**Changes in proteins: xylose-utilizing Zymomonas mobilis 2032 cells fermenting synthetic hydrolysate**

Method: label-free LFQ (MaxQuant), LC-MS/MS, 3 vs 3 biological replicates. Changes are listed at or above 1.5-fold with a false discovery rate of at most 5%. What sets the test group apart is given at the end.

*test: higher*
ZMO0285 (NodT family RND efflux system outer membrane lipoprotein): 4.3×, 3/3 agree, q=4e-06; ZMO0282 (MFP subunit of RND efflux system transporter): 4.1×, 3/3 agree, q=9e-07; ZMO0283 (hydrophobe/amphiphile efflux-1 (HAE1) family RND efflux system transporter): 4.1×, 3/3 agree, q=2e-06; ZMOp36x011 (tail sheath protein): 2.8×, 3/3 agree, q=0.05; aspB (aspartate/methionine/tyrosine aminotransferase): 1.8×, 3/3 agree, q=0.003; ZMO0318 (short-chain dehydrogenase/reductase SDR): 1.8×, 3/3 agree, q=0.0002; ZMO0156 (Uncharacterized protein): 1.8×, 3/3 agree, q=0.01; cheB2 (response regulator receiver modulated CheB methylesterase): 1.7×, 3/3 agree, q=0.0008; ZMO1681 (Uncharacterized transporter ZMO1681): 1.6×, 3/3 agree, q=0.01; ZMO1581 (antibiotic biosynthesis monooxygenase): 1.5×, 3/3 agree, q=0.002; mcpA1 (methyl-accepting chemotaxis sensory transducer): 1.5×, 3/3 agree, q=0.02.

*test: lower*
ZMO0252 (major intrinsic protein): 4.6×, 3/3 agree, q=2e-05; ZMO1475 (TonB-dependent receptor plug domain): 4.2×, 3/3 agree, q=0.02; tolC (TolC family type I secretion outer membrane protein): 3.8×, 3/3 agree, q=0.003; fhuE (outer membrane receptor for ferric iron uptake): 3.3×, 3/3 agree, q=0.01; ZMOp39x027 (outermembrane autotransporter): 2.5×, 3/3 agree, q=0.0003; hisC4 (histidinol-phosphate aminotransferase HisC): 2.2×, 3/3 agree, q=0.05; hlyD (HlyD family type I secretion membrane fusion protein): 2.2×, 3/3 agree, q=0.0004; cyaB (type I secretion system ATPase): 2.1×, 3/3 agree, q=0.0004; pepX (S9 family peptidase): 2×, 3/3 agree, q=0.0002.
ZMO1527 (multidrug efflux pump subunit AcrB): 1.9×, 3/3 agree, q=0.01; amiA (N-acetylmuramoyl-L-alanine amidase): 1.9×, 3/3 agree, q=0.05; ZMO1403 (peptidase M23): 1.8×, 3/3 agree, q=0.005; ZMO0508 (GCN5-related N-acetyltransferase): 1.8×, 3/3 agree, q=0.05; rlpA (rare lipoprotein A RlpA): 1.8×, 3/3 agree, q=0.05; ZMO1563 (DUF481 domain-containing protein): 1.7×, 3/3 agree, q=0.02; ftsW (cell division protein FtsW): 1.7×, 3/3 agree, q=0.05; ZMO0767 (Uncharacterized protein): 1.7×, 3/3 agree, q=0.05; ZMO0912 (DUF885 domain-containing protein): 1.6×, 3/3 agree, q=0.01.
hemH (Ferrochelatase): 1.6×, 3/3 agree, q=0.01; ZMO1525 (multidrug efflux pump subunit TolC): 1.6×, 3/3 agree, q=0.0009; ZMO1380 (AraC family transcriptional regulator): 1.6×, 3/3 agree, q=0.04; ZMO1604 (phosphodiesterase I): 1.5×, 3/3 agree, q=0.006; ZMO0361 (Transporter): 1.5×, 3/3 agree, q=0.03; ZMO1174 (surface antigen (D15)): 1.5×, 3/3 agree, q=0.04; ZMO1009 (SapC family protein): 1.5×, 3/3 agree, q=0.0007; hpnH (hopanoid biosynthesis associated radical SAM protein HpnH): 1.5×, 3/3 agree, q=0.001; ZMO0787 (glucose-methanol-choline oxidoreductase): 1.5×, 3/3 agree, q=0.0004.
bcsC (cellulose synthase operon C domain protein): 1.5×, 3/3 agree, q=0.002.

What differed: lignocellulose-derived inhibitors vs none, late-glucose phase. Xylose-utilizing Zymomonas mobilis 2032 was fermented in synthetic corn stover hydrolysate, with or without a defined mix of 25 lignocellulose-derived inhibitors at the levels found in concentrated AFEX-pretreated hydrolysate. The two media otherwise share the same nutrients and high osmolarity. Cells were compared in the late glucose phase, when roughly 5–10 g/L glucose remained.

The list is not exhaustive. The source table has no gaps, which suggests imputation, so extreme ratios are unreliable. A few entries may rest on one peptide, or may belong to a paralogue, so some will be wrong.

The RND efflux pump (ZMO0282, ZMO0283, ZMO0285) is the most strongly induced system, at about four-fold. The ZMO0252–TolC–HlyD–CyaB Type I secretion system and several outer membrane receptors are reduced. A tail sheath protein encoded on a plasmid-borne phage-like region is also higher with inhibitors.